## get4 (Golgi to ER traffic protein 4), Schizosaccharomyces pombe

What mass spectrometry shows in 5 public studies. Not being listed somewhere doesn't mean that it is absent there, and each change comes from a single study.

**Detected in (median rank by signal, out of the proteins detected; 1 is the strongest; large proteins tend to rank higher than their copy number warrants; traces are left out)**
cultured cells — no. 940 of 2400 (3 studies, 800 to 1100)

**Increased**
thiamine (3 h, slp1 repression) vs no thiamine (3 h) [fission yeast p41-nmt1:slp1 cells grown in EMM]: 1.5x (n=4)
thiamine (4 h, slp1 repression) vs 0 h [fission yeast p41-nmt1:slp1 cells grown in EMM]: 1.8x (n=4)
thiamine (5 h, slp1 repression) vs 0 h [fission yeast p41-nmt1:slp1 cells grown in EMM]: 2.1x (n=4)
thiamine (6 h, slp1 repression) vs 0 h [fission yeast p41-nmt1:slp1 cells grown in EMM]: 2.2x (n=4)
phosphate-free medium for 12 h vs before starvation [Schizosaccharomyces pombe whole-cell lysates]: 1.3x
phosphate starvation for 12 h vs phosphate-replete medium [culture medium of Schizosaccharomyces pombe cells grown in defined synthetic medium for 12 h]: 3.1x (n=3)